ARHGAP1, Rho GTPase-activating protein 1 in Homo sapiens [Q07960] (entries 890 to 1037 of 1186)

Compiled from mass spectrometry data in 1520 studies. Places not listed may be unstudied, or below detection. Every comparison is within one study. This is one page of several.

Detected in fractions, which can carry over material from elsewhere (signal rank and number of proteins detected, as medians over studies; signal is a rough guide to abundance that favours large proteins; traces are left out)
HIPEC cells, extracellular vesicles	rank 410 of 2200 (1 study)
aorta, heparin cation exchange peak	rank 380 of 1900 (1 study)
IMR-90 cells, insoluble fraction	rank 750 of 7300 (1 study)
cerebral cortex, insoluble fraction	rank 310 of 1200 (1 study)
angular gyrus, Sarkosyl-soluble fraction	rank 580 of 4000 (1 study)
spinal cord, synaptoneurosomes	rank 680 of 5500 (1 study)
HIPEC cells, extracellular vesicles (Homo sapiens with Human betaherpesvirus 5)	rank 440 of 2300 (1 study)
frontal cortex, sarkosyl-insoluble fraction	rank 420 of 2100 (1 study)
cerebral cortex, sarkosyl-insoluble fraction	rank 410 of 1800 (1 study)
skin, cellular extract	rank 370 of 1500 (1 study)
fetal cortex cerebroids, soluble ECM fraction	rank 520 of 2800 (1 study)
breast adipose tissue, extracellular vesicles	rank 470 of 2300 (1 study)
MDA-MB-231 cells, nucleus	rank 680 of 4600 (1 study)
IMR-90 cells, lysosomes	rank 370 of 1300 (1 study)
mesenchymal stromal cells, extracellular vesicles	rank 480 of 2200 (1 study)
HBEC34-KT cells, culture medium	rank 750 of 5000 (1 study)
iPSC-derived cortical neurons, insoluble fraction	rank 620 of 3200 (1 study)
lung, soluble fraction	rank 530 of 2300 (1 study)
glioblastoma cells, culture medium	rank 570 of 2400 (1 study)
ARPE-19 cells, extracellular vesicles	rank 490 of 1700 (1 study)
vascular smooth muscle cells, extracellular vesicles	rank 740 of 3900 (1 study)
angular gyrus, sarkosyl-insoluble fraction	rank 1000 of 7500 (1 study)
naive pluripotent stem cells, chromatin	rank 920 of 5600 (1 study)
brain, sarkosyl-insoluble fraction	rank 620 of 2500 (1 study)
pancreatic stellate cells, culture medium	rank 570 of 2100 (1 study)
brain white matter, myelin	rank 840 of 4600 (1 study)
NCI-H358 cells in decellularized lung scaffold, extracellular matrix extract (Homo sapiens with Rattus norvegicus)	rank 680 of 3000 (1 study)
cerebral cortex, synaptoneurosomes	rank 920 of 5400 (1 study)
fetal cortex cerebroids, insoluble extracellular matrix fraction	rank 630 of 2500 (1 study)
umbilical vein endothelial cells, mitochondria (Homo sapiens with Acinetobacter baumannii)	rank 650 of 2600 (1 study)
blood plasma, depleted of abundant proteins	rank 710 of 3000 (3 studies, 520 to 920)
MDA-MB-231 cells, cytosol	rank 840 of 4200 (1 study)
pancreatic cancer cell lines, cell surface	rank 790 of 3600 (1 study)
3D bone model, culture medium	rank 650 of 2300 (1 study)
fibroblasts, organelles (Homo sapiens with Murine respirovirus)	rank 1100 of 6700 (1 study)
HUVEC, culture medium	rank 780 of 3100 (1 study)
fibroblasts, organelles	rank 1200 of 6700 (1 study)
fibroblasts, mitochondria-enriched membranes	rank 810 of 3100 (1 study)
K562 cells, NP-40-soluble fraction	rank 1100 of 5400 (1 study)
NB-EBC1 cells, plasma membrane	rank 1000 of 5000 (1 study)
MDA-MB-231 cells, culture medium	rank 810 of 3000 (1 study)
cancer-associated fibroblasts, culture medium	rank 960 of 4100 (1 study)
glioblastoma cells, mitochondria-associated membranes	rank 1300 of 7500 (1 study)
BEAS-2B cells, cytoplasm	rank 970 of 3800 (1 study)
Jurkat cells, extracellular vesicles	rank 1100 of 4600 (1 study)
rhabdomyosarcoma cells, membranes	rank 1100 of 4500 (1 study)
SH-SY5Y cells, plasma membrane	rank 1100 of 4600 (1 study)
A549 cells, late endosomes (Homo sapiens with Influenza A virus)	rank 1400 of 7200 (1 study)
SK-N-AS cells, plasma membrane	rank 1100 of 4400 (1 study)
pancreatic cancer cell lines, culture medium	rank 1100 of 4100 (1 study)
Huh7 cells, cytoplasm	rank 1300 of 5700 (1 study)
bronchial epithelial cells, mucus	rank 1100 of 4000 (1 study)
nasal epithelial cells, mucus	rank 1100 of 4000 (1 study)
neuroblastoma xenograft, plasma membrane	rank 1200 of 4400 (1 study)
LNCaP cells, extracellular vesicles	rank 1100 of 3800 (1 study)
metastatic melanoma tissue, extracellular vesicles	rank 1400 of 6000 (1 study)
colorectal cancer cell lines, culture medium	rank 1200 of 4100 (1 study)
HEK293F cells, cytoplasm	rank 1500 of 5700 (1 study)
NLF cells, plasma membrane	rank 1300 of 4300 (1 study)
NBL-S cells, plasma membrane	rank 1400 of 4800 (1 study)
A549 cells, early endosomes (Homo sapiens with Influenza A virus)	rank 1800 of 7400 (1 study)
LAPC-4 cells, extracellular vesicles	rank 1700 of 5600 (1 study)

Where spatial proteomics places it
cytosol	U2OS cells, NCI-H1975 cells, NCI-H2009 cells, NCI-H727 cells, Flp-In 293 cells, HFFF2 cells, HEK293 cells, SGBS adipocytes, SGBS preadipocytes, THP-1 cells, iPSC-CMs, CFBE41o- cells, A549 cells

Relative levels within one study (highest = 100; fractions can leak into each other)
kidney cancer cell lines 100, thyroid cancer cells 75, breast cancer cell lines 67, biliary tract cancer cell lines 67, down to bone cancer cell lines 35
T47D cells 100, HCC1419 cells 84, MCF7 cells 69, HCC38 cells 65, down to HCC1143 cells 49
hepatic stellate cells 100, Kupffer cells 66, liver sinusoidal endothelial cells 45, hepatocytes 16
foreskin fibroblasts 100, induced pluripotent stem cells 43, embryoid bodies 41
HT-29 cells 100, induced pluripotent stem cells 88, RKO cells 51
foreskin fibroblasts 100, embryonic stem cells 50, embryoid bodies 45
foreskin fibroblasts 100, embryoid bodies 65, embryonic stem cells 47
A-498 cells 100, Caki-1 cells 68, ACHN cells 50, Caki-2 cells 49, down to ECRF24 cells 21
dermis 100, subcutis 76, epidermis 30, stratum corneum 6
OCI-AML3 cells 100, MM1 cells 76, EOL-1 cells 55, OCI-AML2 cells 53, down to Kasumi-1 cells 19
SK-MEL-1 cells 100, G-361 cells 58, A375 cells 56, SK-MEL-3 cells 52, down to SH-4 cells 39
TALL-104 cells 100, COG-LL-355h cells 86, COG-LL-394h cells 77, Kasumi-10 cells 76, down to Kasumi-9 cells 41
TT cells 100, COR-L24 cells 34, SU.86.86 cells 14, KYSE-270 cells 12
foreskin fibroblasts 100, 2102Ep cells 27, embryonic stem cells 24
fractions of trophectoderm stem cells: whole 100, extracellular vesicles 74, nanovesicles 41
SK-N-AS cells 100, CAL-33 cells 85, Jurkat cells 40, HEK293T cells 20
RPE1 cells 100, U2OS cells 51, HCT116 cells 42, HEK293T cells 30
Hep3B cells 100, SNU-387 cells 82, HLF cells 75, PLC/PRF/5 cells 72, down to PH5CH hepatocytes 38
SK-MEL-147 cells 100, SK-MEL-2 cells 94, NCI-H1975 cells 84, MCF7 cells 78, down to K562 cells 25
AsPC-1 cells 100, SW1990 cells 97, MIA PaCa-2 cells 65, PANC-1 cells 57, down to Panc 10.05 cells 44
Hep3B cells 100, SNU-387 cells 81, HLF cells 75, PLC/PRF/5 cells 72, down to PH5CH cells 38
GIN28 cells membranes 100, GIN31 cells membranes 78, astrocytes membranes 65, GIN8 cells membranes 49
SK-OV-3 cells 100, NIH:OVCAR-3 cells 60, OVSAHO cells 48, KURAMOCHI cells 42, down to CaOV3 cells 21
gastric tumor stroma 100, gastric tumor tissue 57, gastric tumor tissue immune cells 35
fractions of neural stem cells: cytosol 100, whole 92, nucleus 30
MOLM-16 cells 100, NOMO-1 cells 72, K562 cells 41
fractions of HEK293T cells: microsomes 100, REEP5-positive ER membrane vesicles 69, whole 53
fractions of aorta: anion exchange late peak 100, anion exchange early peak 90, whole extract 45
fractions of aorta: anion exchange late peak 100, whole extract 57, heparin cation exchange peak 41
fractions of MDA-MB-231 cells: blebbisomes 100, motile vesicles 57, small extracellular vesicles 48, large extracellular vesicles 47

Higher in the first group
human A549 lung adenocarcinoma cells pre-treated with interferon alpha | RTCB knockout vs non-targeting control, both pre-treated with interferon alpha | 1.6x (n=4)
human ASC/TERT1 adipose-derived mesenchymal stem cells carrying an empty vector | osteogenic induction for 14 days vs growth medium (day 0), mock control cells | 1.7x (n=3)
chromatin fraction of human BLaER1 cells | 24 h after induction vs uninduced, both DMSO vehicle | 1.6x (n=3)
extracellular vesicles from conditioned medium of human bone marrow mesenchymal stromal cells vs extracellular vesicles prepared from unconditioned platelet lysate-supplemented culture medium | active MSC-EV preparations vs platelet lysate EV control | 2.1x (n=3)
human Calu-3 cells | SARS-CoV-2 infection (24 h) vs mock | 2.1x (n=3)
extracellular vesicles isolated from the interstitium of human colon tissue | colon tumour vs non-tumour mucosa | 1.8x (n=10)
embryoid bodies differentiated from human HS980 embryonic stem cells vs human HS980 embryonic stem cells | embryoid body differentiation vs undifferentiated stem cells | 1.4x (n=3)
human GSC456 glioblastoma stem cells | YRDC knockdown vs control knockdown, both in high threonine medium | 1.3x (n=4)
human HCC827 lung adenocarcinoma cells | gefitinib-resistant HCC827/GR vs parental HCC827 | 1.6x (n=3)
left ventricular myocardium of adult women | non-peripartum cardiomyopathy vs healthy donors | 1.4x (n=4)
human HEK293T cells | chronic heat stress 39 °C for 4 days vs 37 °C, Hsp90α knockout | 1.5x (n=3)
human HEK293T cells | DMAC1 knockout vs wild type | 1.8x (n=3)
human hTERT RPE-1 retinal pigment epithelial cells | ionizing radiation-induced senescence vs proliferating cells | 1.5x (n=4)
NP-40-insoluble fraction of human IMR90 lung fibroblasts | replicative senescent vs proliferative | 1.5x (n=4)
human H9 embryonic stem cell-derived induced neurons at day 20 of differentiation | ATG12 knockout vs wild type | 1.5x (n=4)
decellularized extracellular matrix deposited by iPSC-derived cardiac fibroblasts | pro-fibrotic conditions (no bFGF, higher seeding density) vs control (bFGF) | 2.7x (n=3)
human iPSC-derived cardiomyocytes | day 60 vs day 5 of maturation, wild type | 3.7x (n=3)
human iPSC-derived cardiomyocytes | day 60 vs day 5 of maturation, cTnC D65A mutant | 4.3x (n=3)
human iPSC-derived endothelial cells vs human induced pluripotent stem cells | iPSC-derived endothelial cells (day 21) vs undifferentiated iPSCs | 4.1x (n=3)
human induced pluripotent stem cells differentiated into keratinocytes in culture | day 17 of differentiation vs day 0 | 2.5x (n=5)
lysosomes isolated by Lyso-IP from human K562 CRISPRi cells (total lysosomal extract) | ATP6V1E1 knockdown vs non-targeting control | 1.5x (n=3)
culture medium of human kidney PDGFRβ+ mesenchymal cells | TGF-β1 (96 h) vs untreated | 1.5x (n=3)
formalin-fixed paraffin-embedded liver tissue from patients with hepatocellular carcinoma | lymphocyte-rich hepatocellular carcinoma vs adjacent normal tissue | 1.5x (n=13)
RIPA-soluble protein fraction of human liver tissue | severe alcohol-related hepatitis vs healthy liver | 2.3x (n=11)
RIPA-soluble protein fraction of human liver tissue | alcohol-related cirrhosis vs healthy liver | 2.3x (n=11)
RIPA-insoluble protein fraction of human liver tissue | severe alcohol-related hepatitis vs healthy liver | 1.9x (n=11)
human LNCaP cells grown in charcoal-stripped serum medium | 10 nM R1881 vs ethanol vehicle | 1.7x (n=3)
human LUHMES cells differentiated towards neurons in culture | day 15 of differentiation vs day 0, wild type | 2.1x (n=3)
human MCF10A cells | TGF-β1 (10 days) vs untreated | 1.7x (n=2)
human MDA-MB-231 breast cancer cells | palbociclib (7 days) vs DMSO, in serum-containing medium | 1.3x (n=2)
human MDA-MB-231 breast cancer cells | palbociclib (7 days) vs DMSO, serum-free medium for the last 24 h | 1.4x (n=3)
hSYN1::dTomato-positive cells FACS-sorted from telencephalic organoids grown from human H9 dual reporter stem cells | day 120 vs day 40 in hSYN1::dTomato+ neurons | 1.4x (n=3)
human OE33 oesophageal adenocarcinoma cells | radioresistant OE33R vs parental radiosensitive OE33P | 1.8x (n=4)
formalin-fixed paraffin-embedded pancreas tissue from people | pancreatic ductal adenocarcinoma vs normal | 2.4x (n=9)
pancreatic cells differentiated in vitro from human embryonic stem cell line HUES8 | day 59 duct-like organoids vs day 13 pancreatic progenitors | 1.7x (n=3)
human RD embryonal rhabdomyosarcoma cells | STAU1 knockdown vs control | 1.7x (n=3)
human ReNcell neural stem cells differentiated into neurons | day 8 vs day 0 of neuronal induction, 2D culture | 1.5x (n=2)
human ReNcell neural stem cells differentiated into neurons | day 18 vs day 0 of neuronal induction, 2D culture | 1.5x (n=2)
human ReNcell neural stem cells differentiated into neurons | day 18 vs day 0 of neuronal induction, 3D culture | 1.4x (n=2)
right ventricular myocardium of human hearts | HFrEF without right ventricular dysfunction vs non-failing donor hearts | 2.1x (n=10)
right ventricular myocardium of human hearts | HFrEF with right ventricular dysfunction vs non-failing donor hearts | 2.7x (n=10)
urine of people in living kidney transplantation | recipients 1 year after transplantation vs donors before transplantation | 3x (n=4)

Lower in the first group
human A549 lung carcinoma cells | PRDX6 knockdown vs control siRNA | 2.3x (n=3)
human A549 lung carcinoma cells | PRDX6 knockdown vs control siRNA, both with 4 Gy ionizing radiation | 2.1x (n=3)
primary human brain astrocytes cultured from healthy cortical tissue | SARS-CoV-2 infection vs mock | 1.3x (n=3)
primary human brain astrocytes cultured from healthy cortical tissue | HIV-1 and SARS-CoV-2 co-infection vs mock | 1.8x (n=3)
primary B cells isolated from human peripheral blood and cultured | EBV infection (4 days) vs uninfected | 1.5x (n=3)
primary B cells isolated from human peripheral blood and cultured | EBV infection (7 days) vs uninfected | 1.4x (n=3)
primary B cells isolated from human peripheral blood and cultured | EBV infection (14 days) vs uninfected | 1.3x (n=3)
primary B cells isolated from human peripheral blood and cultured | EBV infection (28 days) vs uninfected | 1.4x (n=3)
sorted CD14++CD16- classical blood monocytes of adults | ARDS vs healthy control | 2.7x (n=4)
brain tissue from human donors | c9+FTLD-TDP vs healthy control | 1.7x (n=10)
human pluripotent stem cell-derived cardiac organoids (DM-matured) with corrected DSP gene | INCB054329 vs vehicle in DSP-corrected organoids | 1.5x (n=4)
extracellular matrix purified from cultured human dermal fibroblasts with inducible shRNA, treated with sorbitol | doxycycline-induced anti-PRSS35 shRNA vs anti-PRSS35 shRNA without doxycycline (DMSO) | 1.6x (n=3)
adipocytes differentiated in culture from stromal vascular fraction cells of human subcutaneous adipose tissue | rosiglitazone vs solvent control | 1.7x (n=7)